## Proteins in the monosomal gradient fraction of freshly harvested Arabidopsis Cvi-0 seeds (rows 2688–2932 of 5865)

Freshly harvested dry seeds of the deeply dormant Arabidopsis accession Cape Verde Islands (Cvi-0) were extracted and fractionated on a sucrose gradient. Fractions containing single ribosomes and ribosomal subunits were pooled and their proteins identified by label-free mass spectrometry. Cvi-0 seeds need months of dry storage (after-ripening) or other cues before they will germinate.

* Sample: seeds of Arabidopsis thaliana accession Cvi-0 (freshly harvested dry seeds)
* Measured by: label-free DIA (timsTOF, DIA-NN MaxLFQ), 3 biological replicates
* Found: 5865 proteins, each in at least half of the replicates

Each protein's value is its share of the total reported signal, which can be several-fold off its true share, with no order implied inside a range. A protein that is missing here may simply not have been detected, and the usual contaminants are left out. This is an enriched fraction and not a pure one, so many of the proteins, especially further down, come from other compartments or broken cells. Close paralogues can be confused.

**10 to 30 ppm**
symbol	protein id	name
AAPT1	O82567	Choline/ethanolaminephosphotransferase 1
ABA2	Q9C826	Xanthoxin dehydrogenase
AIP1-2	Q9LV35	Actin-interacting protein 1-2
AKR4C10	Q84TF0	Aldo-keto reductase family 4 member C10
ALAAT2	Q9LDV4	Alanine aminotransferase 2, mitochondrial
APG	P40602	Anther-specific proline-rich protein APG
ARID5	Q0WNR6	AT-rich interactive domain-containing protein 5
ASN2	Q9LV77	Asparagine synthetase [glutamine-hydrolyzing] 2
At1g06760/At2g30620	P26568	Histone H1.1
At1g14210	F4HUG9	Ribonuclease T2 family protein
At1g16180	Q9S9L9	Serinc-domain containing serine and sphingolipid biosynthesis protein
At1g18700	A0A1P8AM23	DNAJ heat shock N-terminal domain-containing protein
At1g21080	F4HWD5	DNAJ heat shock N-terminal domain-containing protein
At1g21480	F4HY10	Exostosin family protein
At1g26690	Q9LQY3	Transmembrane emp24 domain-containing protein p24delta9
At1g27150	Q9LFX3	T7N9.21
At1g33680	Q0WLY0	KH domain-containing protein
At1g45150	Q7Y231	Alpha-1,6-mannosyl-glycoprotein 2-beta-N-acetylglucosaminyltransferase
At1g48090	A0A1P8AMQ1	Calcium-dependent lipid-binding family protein
At1g60970	Q940S5	Coatomer subunit zeta-1
At1g63810	Q0WVM5	Nucleolar protein
At1g64650	Q6NLR2	Molybdate-anion transporter
At1g65270	O80798	ER membrane protein complex subunit 10
At1g71840	Q8RXQ4	Transducin family protein / WD-40 repeat family protein
At1g73020	A0MFS9	Anoctamin-like protein At1g73020
At1g77520	Q9CAQ4	O-methyltransferase family protein
At2g16595	Q6AWS7	Translocon-associated protein subunit alpha
At2g25940	P49047	Vacuolar-processing enzyme alpha-isozyme
At2g26780	F4IVJ8	ARM repeat superfamily protein
At2g33840	Q8S9J2	Tyrosine--tRNA ligase 1, cytoplasmic
At2g35920	F4ILR7	DExH-box ATP-dependent RNA helicase DExH1
At2g37230	Q9ZUU3	Large ribosomal subunit protein mL102 (rPPR5)
At2g37690	Q84TI2	phosphoribosylaminoimidazole carboxylase
At2g45320	F4IW50	Polyphosphatidylinositol phosphatase
At3g03610	A0A1I9LNB6	ELMO/CED-12 family protein
At3g05500	Q9MA63	REF/SRPP-like protein At3g05500
At3g06035	Q84MC0	Uncharacterized GPI-anchored protein At3g06035
At3g07570	Q0WRW8	Cytochrome b561 and DOMON domain-containing protein At3g07570
At3g08780	Q8RY09	AT3g08780/F17O14_25
At3g15290	Q9LDF5	3-hydroxyacyl-CoA dehydrogenase family protein
At3g18430	Q9LS47	Calcineurin b subunit (Protein phosphatase 2b regulatory subunit)-like protein
At3g18940	Q9LJ72	Proteasome assembly chaperone 2
At3g19870	Q9LT22	AP-5 complex subunit beta-like protein
At3g21600	Q9LVE6	Senescence/dehydration-associated protein-like protein
At3g26140	A0A1I9LMY1	Cellulase (Glycosyl hydrolase family 5) protein
At3g28220	Q9LHA6	AT3g28220/T19D11_3
At3g46100	O82413	Histidine--tRNA ligase, chloroplastic/mitochondrial
At3g52640/At3g52650	Q8GUM5	Nicastrin
At3g54440	F4JCX1	beta-galactosidase
At3g55020	F4JF82	Ypt/Rab-GAP domain of gyp1p superfamily protein
At3g62580	F4IYB7	Late embryogenesis abundant protein (LEA) family protein
At4g00750	Q9ZPH9	Probable methyltransferase PMT15
At4g03020	Q8LPI5	LEC14B homolog
At4g10100	Q9S7A3	Molybdopterin synthase sulfur carrier subunit
At4g18810	F4JRN8	NAD(P)-binding Rossmann-fold superfamily protein
At4g22360	Q93YR5	SWIB complex BAF60b domain-containing protein
At4g27020	Q9SZ41	AT4g27020/F10M23_360
At4g27680	Q9T090	26S proteasome regulatory particle chain RPT6-like protein
At4g36750	O23207	Probable NAD(P)H dehydrogenase (quinone) FQR1-like 2
At5g07360	F4K6N3	Amidase family protein
At5g09300	Q84JL2	2-oxoisovalerate dehydrogenase subunit alpha 2, mitochondrial
At5g11340	Q9LFM3	Acyl-CoA N-acyltransferases (NAT) superfamily protein
At5g11730	Q9LYF7	At5g11730
At5g12410	Q94CK1	At5g12410
At5g15270	Q0WNX3	RNA-binding KH domain-containing protein
At5g19130	F4JZM4	GPI transamidase component family protein / Gaa1-like family protein
At5g19485	Q1G3F7	Translation initiation factor eIF2B subunit gamma
At5g28220	F4K725	ER membrane protein complex subunit 2
At5g53970	Q9FN30	Probable aminotransferase TAT2
At5g59470	Q9LTI3	Mannose-P-dolichol utilization defect 1 protein homolog 1
At5g66720	Q9LVQ8	Probable protein phosphatase 2C 80
At5g67290	Q9FN21	FAD-dependent oxidoreductase family protein
ATG18A	Q93VB2	Autophagy-related protein 18a
ATJ3	Q94AW8	Chaperone protein dnaJ 3
atpF	P56759	ATP synthase subunit b, chloroplastic
AXR1	P42744	NEDD8-activating enzyme E1 regulatory subunit AXR1
BCHC2	F4IG73	BEACH domain-containing protein C2
CALS9	Q9SFU6	Callose synthase 9
CAND7	F4JY11	Protein CANDIDATE G-PROTEIN COUPLED RECEPTOR 7
CARK1	Q9LUT0	Receptor-like cytoplasmic kinase 1
CDC5	P92948	Cell division cycle 5-like protein
CDKA-1	P24100	Cyclin-dependent kinase A-1
CDS1	O04928	Phosphatidate cytidylyltransferase 1
CFIS2	Q8GXS3	Pre-mRNA cleavage factor Im 25 kDa subunit 2
ChiC	O81862	Class V chitinase
CLPB3	Q9LF37	Chaperone protein ClpB3, chloroplastic
COPT5	Q93VM8	Copper transporter 5
COQ6	F4J6I6	Ubiquinone biosynthesis monooxygenase COQ6, mitochondrial
COX5B-2	Q9SSB8	Cytochrome c oxidase subunit 5b-2, mitochondrial
CP31A	Q04836	31 kDa ribonucleoprotein, chloroplastic
CPA	Q8VYF5	N-carbamoylputrescine amidase
CSN7	Q94JU3	COP9 signalosome complex subunit 7
CSP41A	Q9LYA9	Chloroplast stem-loop binding protein of 41 kDa a, chloroplastic
CUL3B/CUL3A	Q9C9L0	Cullin-3B
CYCLASE2	Q94JT5	Cyclase-like protein 2
CYP705A32	Q9LIG8	Cytochrome P450, family 705, subfamily A, polypeptide 32
CYP71B17	Q9LTM6	Cytochrome P450 71B17
CYP72A14	Q9LUC6	Cytochrome P450 72A14
CYP74A	Q96242	Allene oxide synthase, chloroplastic
CYP89A5	Q9XIQ1	Cytochrome P450, family 89, subfamily A, polypeptide 5
CYP97C1	Q6TBX7	Carotene epsilon-monooxygenase, chloroplastic
DAAR2	F4JHW1	Phenazine biosynthesis PhzC/PhzF protein
DABB1	Q9SYD8	Stress-response A/B barrel domain-containing protein DABB1
DIN4	Q9LDY2	2-oxoisovalerate dehydrogenase subunit beta 2, mitochondrial
DWF5	Q9LDU6	7-dehydrocholesterol reductase
EGY2	Q9FFK3	Probable zinc metalloprotease EGY2, chloroplastic
EIF(ISO)4E	O04663	Eukaryotic translation initiation factor isoform 4E
EIF2A	Q9FE78	Eukaryotic translation initiation factor 2 subunit alpha
ELD1	Q9C9Z9	Glycosyltransferase-like KOBITO 1
ELF9	Q9LF02	At5g16260
ENT1	Q8VXY7	Equilibrative nucleotide transporter 1
ERD2B	Q8VWI1	ER lumen protein-retaining receptor B
ERDJ2A	Q0WT48	DnaJ protein ERDJ2A
F16G20.170:F16G20.180	Q8W458	PLAC8 family protein
F19C24.19	Q9C553	At1g51580
FAAH	Q7XJJ7	Fatty acid amide hydrolase
FKFBP	Q9MB58	6-phosphofructo-2-kinase/fructose-2,6-bisphosphatase
FLN1	Q9M394	Fructokinase-like 1, chloroplastic
FPGS1	F4K2A1	Folylpolyglutamate synthase
FUC1	Q8GW72	Alpha-L-fucosidase 1
FYPP3/FYPP1	Q9LHE7	Phytochrome-associated serine/threonine-protein phosphatase 3
G6PD1	Q43727	Glucose-6-phosphate 1-dehydrogenase 1, chloroplastic
GDPD5	Q9C907	Glycerophosphodiester phosphodiesterase GDPD5
GEBP	Q9ASZ1	GLABROUS1 enhancer-binding protein
GER2	Q9LMU0	Putative GDP-L-fucose synthase 2
GLCAK1	Q93ZC9	Glucuronokinase 1
GLO4	Q9LJH5	Peroxisomal (S)-2-hydroxyacid oxidase GLO4
GLU1	Q9ZNZ7	Ferredoxin-dependent glutamate synthase 1, chloroplastic/mitochondrial
GOS11	Q9LMP7	Golgi SNAP receptor complex member 1-1
GPP2	Q8VZP1	(DL)-glycerol-3-phosphatase 2
GSTU4	Q9ZW27	Glutathione S-transferase U4
HDA19	O22446	Histone deacetylase 19
HISN5A	P34047	Imidazoleglycerol-phosphate dehydratase 1, chloroplastic
HLB1	Q9FHY8	Protein HLB1
HRD3A	Q9LM25	ERAD-associated E3 ubiquitin-protein ligase component HRD3A
HSP17.4B	Q9SYG1	17.4 kDa class III heat shock protein
ILL1	P54969	IAA-amino acid hydrolase ILR1-like 1
ILP1	Q9SHI0	F20D23.9 protein
IMDH3	Q9SA14	3-isopropylmalate dehydrogenase 3, chloroplastic
IQD30	Q501D2	Protein IQ-DOMAIN 30
ISTL2	Q9C6L2	At1g25420/F2J7_16
JMJ21	Q9M9E8	Lysine-specific demethylase JMJ21
LACS6	Q8LPS1	Long chain acyl-CoA synthetase 6, peroxisomal
LOT	A0A1P8ASX9	Immunoglobulin
LSF1	F4J117	Phosphoglucan phosphatase LSF1, chloroplastic
LSM2	Q1H595	Sm-like protein LSM2
MAF19.16	Q8L9E3	At5g61220
MAP1A	Q9SLN5	Methionine aminopeptidase 1A
MBB18.19	Q9FFV8	Translation initiation factor eIF2B subunit delta
MCI2.1	Q9FII8	P-loop containing nucleoside triphosphate hydrolases superfamily protein
MDAR2	Q93WJ8	Monodehydroascorbate reductase 2
MDAR4	Q9LK94	Monodehydroascorbate reductase 4, peroxisomal
MIC60	Q9ASV5	MICOS complex subunit MIC60, mitochondrial
MIF21.11	Q9LUB2	indole-3-glycerol-phosphate synthase
MJB21.15	F4K330	Maf-like protein
MJI6.21	Q9LHK9	Cofactor-independent phosphoglycerate mutase
MLE8.5	Q9FL61	At5g24130
MRO11.7	Q9FF91	GPI-anchored adhesin-like protein
MS3	Q0WNZ5	5-methyltetrahydropteroyltriglutamate--homocysteine methyltransferase 3, chloroplastic
MTHFR2	O80585	Methylenetetrahydrofolate reductase (NADH) 2
MUK11.15	Q9FMC7	Nuclear transport factor 2 (NTF2) family protein
NAC052	Q9SQY0	NAC domain containing protein 52
NAPRT1	Q8RWM2	Nicotinate phosphoribosyltransferase 1
NDA1	Q8GWA1	Internal alternative NAD(P)H-ubiquinone oxidoreductase A1, mitochondrial
NIC2	Q9FMX7	Nicotinamidase 2
NIFU4	Q9LIG6	NifU-like protein 4, mitochondrial
NIFU5	Q9C8J2	NifU-like protein 5, mitochondrial
NIT3	P46010	Nitrilase 3
NOT3	A0A1P8B9R0	Transcription regulator NOT2/NOT3/NOT5 family protein
NPSN13	Q9LRP1	Novel plant SNARE 13
NRPB5A	O81098	DNA-directed RNA polymerases II and IV subunit 5A
NRPB7	P38421	DNA-directed RNA polymerase II subunit 7
NRPC2	F4KD38	DNA-directed RNA polymerase III subunit 2
NUA	A4GSN8	Nuclear-pore anchor
NUP205	F4KBW6	Nuclear pore complex protein NUP205
OFUT15	F4HYR4	O-fucosyltransferase 15
OFUT39	Q0WUZ5	O-fucosyltransferase 39
OMR1	Q9ZSS6	Threonine dehydratase biosynthetic, chloroplastic
OPR1	Q8LAH7	12-oxophytodienoate reductase 1
PAHX	Q9ZVF6	Phytanoyl-CoA dioxygenase
PAL4	Q9SS45	Phenylalanine ammonia-lyase 4
PANK2	Q8L5Y9	Pantothenate kinase 2
PAP26	Q949Y3	Bifunctional purple acid phosphatase 26
PDX2	Q8LAD0	Probable pyridoxal 5'-phosphate synthase subunit PDX2
PFD3	P57741	Prefoldin subunit 3
PP2A1	Q07099	Serine/threonine-protein phosphatase PP2A-1 catalytic subunit
PP2A3	Q07100	Serine/threonine-protein phosphatase PP2A-3 catalytic subunit
PPCS1	Q8GXR5	Phosphopantothenate--cysteine ligase 1
PPD3	Q9S720	PsbP domain-containing protein 3, chloroplastic
PPL1	P82538	PsbP-like protein 1, chloroplastic
PPRD2	Q9SI62	Polyprenal reductase 2
PRA1A3	Q8W115	PRA1 family protein A3
PRMT14	A3KPF2	Probable histone-arginine methyltransferase 1.4
PSAT2	Q9SHP0	Phosphoserine aminotransferase 2, chloroplastic
PTAC10	F4JF21	Protein PLASTID TRANSCRIPTIONALLY ACTIVE 10
PTC52	Q8W496	Protochlorophyllide-dependent translocon component 52, chloroplastic
PUB1	Q9LF41	Probable ubiquitin conjugation factor E4
PUMP2	Q9ZWG1	Mitochondrial uncoupling protein 2
PVA13	Q84WW5	Vesicle-associated protein 1-3
RABA2A	O04486	Ras-related protein RABA2a
RABA4A	Q9FJN8	Ras-related protein RABA4a
RBL19	Q8LF05	Rhomboid-like protein 19
RE	B9DFK5	Protein RETICULATA, chloroplastic
RFC4	Q93ZX1	Replication factor C subunit 4
RFC5	Q9CAQ8	Replication factor C subunit 5
RPL27A	Q9SKX8	Large ribosomal subunit protein eL27z
RPL3B	Q9LRN8	Large ribosomal subunit protein uL3m
RPN13	O48726	26S proteasome regulatory subunit RPN13
RPP1A/RPP1C	Q8LCW9	Large ribosomal subunit protein P1w
RPS29A	Q680P8	Small ribosomal subunit protein uS14z/uS14y/uS14x
rps7-A	P61841	Small ribosomal subunit protein uS7cz/uS7cy
rps8	P56801	Small ribosomal subunit protein uS8c
SAM1	P23686	S-adenosylmethionine synthase 1
SETH5	F4JHM9	Transducin family protein / WD-40 repeat family protein
SHM3	Q94JQ3	Serine hydroxymethyltransferase 3, chloroplastic
SKP1B	Q9FHW7	SKP1-like protein 1B
SKS1	Q8VXX5	Monocopper oxidase-like protein SKS1
SPPL1	Q93Z32	Signal peptide peptidase-like 1
SSL6	Q9SD05	Protein STRICTOSIDINE SYNTHASE-LIKE 6
STA1	Q9ZT71	Protein STABILIZED1
STP1	P23586	Sugar transport protein 1
STP4	Q39228	Sugar transport protein 4
STT3B	Q9FX21	Dolichyl-diphosphooligosaccharide--protein glycosyltransferase subunit STT3B
SUC2	Q39231	Sucrose transport protein SUC2
SYP51	Q9SA23	Syntaxin-51
SYT4	A0JJX5	Synaptotagmin-4
T17J13.200	Q9M1Q0	RING-type E3 ubiquitin transferase
T1B9.26	Q9SFT9	PPPDE putative thiol peptidase family protein
THO1	Q93VM9	THO complex subunit 1
TKPR2	Q9CA28	Tetraketide alpha-pyrone reductase 2
TOM40-1	Q9LHE5	Mitochondrial import receptor subunit TOM40-1
TOR	Q9FR53	Serine/threonine-protein kinase TOR
TPS27/TPS23	P0DI76	1,8-cineole synthase 1, chloroplastic
TRAPPC6	Q9CAW4	Transport protein particle (TRAPP) component
TS1	Q9S7B5	Threonine synthase 1, chloroplastic
UGT78D1	Q9S9P6	Flavonol-3-O-rhamnosyltransferase
UGT80A2	Q9M8Z7	Sterol 3-beta-glucosyltransferase UGT80A2
UGT87A2	O64733	UDP-glycosyltransferase 87A2
UGT88A1	Q9LK73	UDP-glycosyltransferase 88A1
URH2	Q8LAC4	Probable uridine nucleosidase 2
VHA-a2	Q9SJT7	V-type proton ATPase subunit a2
VPS54	F4JT76	Vacuolar protein sorting-associated protein 54, chloroplastic
WLIM1	Q94JX5	LIM domain-containing protein WLIM1
XERO2	P42758	Dehydrin Xero 2
XI-2	Q9LKB9	Myosin-6